Protein abundance in whole-cell homogenates of unstressed Saccharomyces cerevisiae (rows 1–345 of 3450)

Budding yeast of a laboratory strain were grown to mid-log phase in synthetic glucose medium without any treatment. The cell wall was removed with zymolyase, the spheroplasts were lysed osmotically and with a Dounce homogenizer, and a portion of the whole homogenate was taken for proteome analysis. These cells serve as the unstressed reference for organellar mapping under endoplasmic reticulum stress.

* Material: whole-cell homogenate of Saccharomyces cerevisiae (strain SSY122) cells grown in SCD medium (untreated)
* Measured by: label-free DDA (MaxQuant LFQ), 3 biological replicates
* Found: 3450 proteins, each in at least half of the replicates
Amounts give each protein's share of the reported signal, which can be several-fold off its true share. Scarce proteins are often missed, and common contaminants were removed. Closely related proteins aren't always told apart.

1. PDC1 — 3%
2. TDH3 — 2.9%
3. TEF1 — 2.1%
4. ENO2 — 2.1%
5. ADH1 — 1.3%
6. CDC19 — 1.3%
7. FBA1 — 1.2%
8. RPL4A — 1.1%
9. RPS7A — 0.84%
10. RPS27B/RPS27A — 0.82%
11. RPS3 — 0.74%
12. RPS2 — 0.74%
13. RPL3 — 0.72%
14. RPL8B — 0.71%
15. SSB1 — 0.7%
16. PGK1 — 0.7%
17. RPS0B — 0.69%
18. RPS18B/RPS18A — 0.67%
19. PMA1/PMA2 — 0.66%
20. RPL17B — 0.65%
21. HYP2 — 0.64%
22. SSA2 — 0.64%
23. RPS6B/RPS6A — 0.6%
24. RPL20B/RPL20A — 0.58%
25. RPS11B/RPS11A — 0.57%
26. GPM1 — 0.57%
27. TDH2 — 0.57%
28. YEF3 — 0.57%
29. RPL26B — 0.56%
30. RPS12 — 0.55%
31. RPS20 — 0.54%
32. TPI1 — 0.54%
33. RPL32 — 0.52%
34. RPS19B/RPS19A — 0.52%
35. RPL31A — 0.52%
36. RPS31 — 0.52%
37. RPS16B/RPS16A — 0.51%
38. RPL13B — 0.5%
39. RPL27A/RPL27B — 0.5%
40. RPL9A — 0.5%
41. RPL7A — 0.49%
42. RPS1A — 0.49%
43. RPL11B/RPL11A — 0.49%
44. RPP0 — 0.48%
45. RPL35B/RPL35A — 0.48%
46. RPL1B/RPL1A — 0.47%
47. RPL21A — 0.47%
48. RPS4B/RPS4A — 0.47%
49. RPL6B — 0.47%
50. ASC1 — 0.46%
51. RPL12B/RPL12A — 0.46%
52. RPS17B/RPS17A — 0.44%
53. EFT1 — 0.44%
54. RPS13 — 0.43%
55. RPP1A — 0.43%
56. RPL34A/RPL34B — 0.43%
57. RPL14B/RPL14A — 0.42%
58. RPS14B — 0.41%
59. RPS15 — 0.41%
60. BMH1 — 0.41%
61. TIF1 — 0.41%
62. RPS21A — 0.4%
63. SAH1 — 0.4%
64. RPL15A — 0.4%
65. RPS8B/RPS8A — 0.4%
66. RPS5 — 0.39%
67. RPP2A — 0.39%
68. RPS10B — 0.39%
69. STM1 — 0.39%
70. RPL25 — 0.39%
71. RPS25A/RPS25B — 0.39%
72. RPL2B/RPL2A — 0.38%
73. AHP1 — 0.38%
74. RPP2B — 0.37%
75. RPL28 — 0.36%
76. RPS22B/RPS22A — 0.35%
77. RPS9B — 0.35%
78. RPL18B/RPL18A — 0.35%
79. RPS23B/RPS23A — 0.34%
80. RPL5 — 0.34%
81. HSC82 — 0.34%
82. RPS24B/RPS24A — 0.33%
83. EFB1 — 0.33%
84. TSL1 — 0.33%
85. RPL36B — 0.32%
86. EIS1 — 0.32%
87. HTB2 — 0.32%
88. KEL1 — 0.31%
89. RPL42B/RPL42A — 0.31%
90. RPL22A — 0.31%
91. RPL38 — 0.3%
92. RPL30 — 0.3%
93. RPS26A — 0.29%
94. TMA19 — 0.29%
95. RPL19B/RPL19A — 0.29%
96. MET6 — 0.28%
97. RPL10 — 0.28%
98. ILV5 — 0.27%
99. RBG1 — 0.27%
100. ACT1 — 0.26%
101. ZEO1 — 0.26%
102. PGI1 — 0.26%
103. RPL33A — 0.25%
104. RPL23B/RPL23A — 0.24%
105. RPL16B — 0.24%
106. RPP1B — 0.24%
107. GPP1 — 0.23%
108. CDS1 — 0.23%
109. EGD2 — 0.23%
110. TEF4 — 0.23%
111. FAS1 — 0.21%
112. CPR1 — 0.21%
113. ALD6 — 0.2%
114. RPS30B/RPS30A — 0.2%
115. SSC1 — 0.2%
116. RPS29B — 0.19%
117. TY1B-PR1 — 0.19%
118. RPS1B — 0.19%
119. SOD1 — 0.19%
120. TCP1 — 0.19%
121. RPL43B/RPL43A — 0.18%
122. HSP60 — 0.18%
123. SAM1 — 0.17%
124. RPS7B — 0.17%
125. PSA1 — 0.17%
126. GSP1 — 0.17%
127. HTA2/HTA1 — 0.17%
128. SSE1 — 0.17%
129. YHB1 — 0.17%
130. SUB2 — 0.17%
131. PUF6 — 0.17%
132. RPL6A — 0.17%
133. EGD1 — 0.16%
134. GUS1 — 0.16%
135. SSZ1 — 0.16%
136. RPL24B — 0.16%
137. TSA1 — 0.16%
138. RPS29A — 0.16%
139. ATP2 — 0.15%
140. RPS28A — 0.15%
141. ADO1 — 0.15%
142. RPL24A — 0.15%
143. RPS0A — 0.15%
144. RPL16A — 0.15%
145. HOM2 — 0.14%
146. ARG1 — 0.14%
147. PET9 — 0.14%
148. HXK2 — 0.14%
149. GND1 — 0.14%
150. RPL37B — 0.13%
151. HOM3 — 0.13%
152. MAK21 — 0.13%
153. ACC1 — 0.13%
154. HHF1 — 0.13%
155. IMD4 — 0.13%
156. TKL1 — 0.13%
157. CYS3 — 0.12%
158. FUR1 — 0.12%
159. ACS2 — 0.12%
160. RPL21B — 0.12%
161. GAS1 — 0.12%
162. FPR1 — 0.12%
163. GDH1 — 0.11%
164. FAS2 — 0.11%
165. PHR1 — 0.11%
166. CBS2 — 0.11%
167. MET7 — 0.11%
168. PFK1 — 0.11%
169. KRS1 — 0.11%
170. IPP1 — 0.11%
171. RLI1 — 0.11%
172. TKL2 — 0.11%
173. TAL1 — 0.11%
174. SAM2 — 0.1%
175. POR1 — 0.1%
176. PAB1 — 0.1%
177. KAR2 — 0.1%
178. SEC53 — 0.1%
179. TRX1 — 0.1%
180. RPL33B — 0.1%
181. HOM6 — 0.1%
182. OLA1 — 0.1%
183. CYS4 — 0.1%
184. ILV3 — 0.098%
185. RPL4B — 0.095%
186. PHO88 — 0.094%
187. RPL7B — 0.093%
188. AAC1 — 0.092%
189. MRPS5 — 0.091%
190. RPL8A — 0.09%
191. RPL37A — 0.09%
192. NTF2 — 0.09%
193. NOP1 — 0.09%
194. ERG13 — 0.088%
195. NAN1 — 0.087%
196. VMA1 — 0.085%
197. VAS1 — 0.085%
198. TIF3 — 0.084%
199. RTN1 — 0.084%
200. PDI1 — 0.084%
201. VMA2 — 0.083%
202. TRX2 — 0.083%
203. TSC13 — 0.081%
204. PIL1 — 0.081%
205. ILV2 — 0.08%
206. GUA1 — 0.08%
207. SSA1 — 0.08%
208. MBF1 — 0.08%
209. ARF1 — 0.078%
210. SHM2 — 0.077%
211. SSM4 — 0.076%
212. RPS21B — 0.076%
213. ATP1 — 0.076%
214. ERG20 — 0.076%
215. MRPS35 — 0.076%
216. HSP10 — 0.075%
217. APA1 — 0.074%
218. PFK2 — 0.073%
219. STI1 — 0.073%
220. ASN2 — 0.073%
221. CPR7 — 0.072%
222. SES1 — 0.072%
223. DED1 — 0.072%
224. ENO1 — 0.071%
225. LRG1 — 0.071%
226. RPN6 — 0.071%
227. YRB1 — 0.07%
228. NOP56 — 0.07%
229. ARO4 — 0.069%
230. NSR1 — 0.069%
231. CPA2 — 0.069%
232. MRT4 — 0.069%
233. BAT1 — 0.069%
234. TOM1 — 0.068%
235. MRH1 — 0.068%
236. YDJ1 — 0.066%
237. SBP1 — 0.066%
238. GRS1 — 0.066%
239. YPT7 — 0.065%
240. LEU1 — 0.065%
241. ACO1 — 0.065%
242. SNU13 — 0.064%
243. COF1 — 0.064%
244. ECM33 — 0.064%
245. MIR1 — 0.064%
246. ARO8 — 0.064%
247. PEX25 — 0.064%
248. RPL29 — 0.063%
249. MDJ1 — 0.063%
250. DED81 — 0.062%
251. ILV6 — 0.062%
252. ERG26 — 0.062%
253. SUI2 — 0.062%
254. ERG6 — 0.062%
255. DPS1 — 0.062%
256. SSS1 — 0.061%
257. BUD2 — 0.061%
258. CDC33 — 0.061%
259. ZUO1 — 0.06%
260. GCD11 — 0.06%
261. OYE2 — 0.059%
262. THR4 — 0.059%
263. BMH2 — 0.058%
264. ADK1 — 0.058%
265. GUK1 — 0.058%
266. HHT1 — 0.057%
267. ARG5,6 — 0.057%
268. PDB1 — 0.056%
269. ALD5 — 0.056%
270. SUI1 — 0.056%
271. URA2 — 0.056%
272. MMF1 — 0.055%
273. ALA1 — 0.054%
274. ABD1 — 0.054%
275. CDC60 — 0.053%
276. ERG10 — 0.053%
277. ARC1 — 0.053%
278. ABP1 — 0.052%
279. THS1 — 0.052%
280. AAT2 — 0.052%
281. NCL1 — 0.052%
282. PYC2 — 0.051%
283. NOP2 — 0.05%
284. SCS2 — 0.05%
285. YMR226C — 0.05%
286. RPG1 — 0.05%
287. TRR1 — 0.05%
288. RPL31B — 0.049%
289. MET17 — 0.049%
290. IDH1 — 0.049%
291. CYM1 — 0.049%
292. SRO9 — 0.049%
293. FRS2 — 0.049%
294. IMD3 — 0.049%
295. CBF5 — 0.048%
296. YDR341C — 0.048%
297. BFR1 — 0.048%
298. GLY1 — 0.048%
299. SCP160 — 0.048%
300. FPR3 — 0.048%
301. SRP21 — 0.047%
302. ASN1 — 0.047%
303. CDC48 — 0.047%
304. RPF2 — 0.047%
305. NOP58 — 0.047%
306. FKS1 — 0.046%
307. YHR020W — 0.046%
308. UBC4 — 0.046%
309. TIF34 — 0.046%
310. IDP1 — 0.046%
311. SSB2 — 0.045%
312. ACB1 — 0.045%
313. RPL36A — 0.045%
314. TOM40 — 0.045%
315. APE3 — 0.045%
316. GPD2 — 0.045%
317. VMA4 — 0.045%
318. HIS1 — 0.045%
319. LSP1 — 0.045%
320. ARO3 — 0.044%
321. CPR6 — 0.044%
322. ARB1 — 0.044%
323. LYS21 — 0.044%
324. GIS2 — 0.044%
325. CAM1 — 0.043%
326. VPS1 — 0.043%
327. NUP188 — 0.043%
328. UBA1 — 0.043%
329. TRA1 — 0.042%
330. RNR4 — 0.042%
331. PRI1 — 0.042%
332. TIF6 — 0.042%
333. DLD3 — 0.041%
334. PRO2 — 0.041%
335. GLN1 — 0.04%
336. FRS1 — 0.04%
337. ILS1 — 0.04%
338. GPD1 — 0.04%
339. RNA1 — 0.04%
340. ERG2 — 0.04%
341. KAP123 — 0.04%
342. SPE3 — 0.039%
343. DUG1 — 0.039%
344. CPA1 — 0.039%
345. HIS4 — 0.039%

Glycolytic enzymes such as pyruvate decarboxylase (PDC1), glyceraldehyde-3-phosphate dehydrogenase (TDH3) and enolase (ENO2) lead the list, along with elongation factor 1-alpha and many ribosomal proteins. This fits fermenting yeast growing rapidly on glucose. The plasma membrane proton pump PMA1 also ranks high.